## ROHU_029254 Prohibitin, Labeo rohita

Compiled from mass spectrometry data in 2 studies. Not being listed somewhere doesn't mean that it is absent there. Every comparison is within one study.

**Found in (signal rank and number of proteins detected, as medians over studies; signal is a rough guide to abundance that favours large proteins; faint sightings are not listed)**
kidney; no. 160 of 820 (1 study)
kidney (Labeo rohita with Edwardsiella tarda); no. 240 of 660 (1 study)
intestine; no. 420 of 2000 (1 study)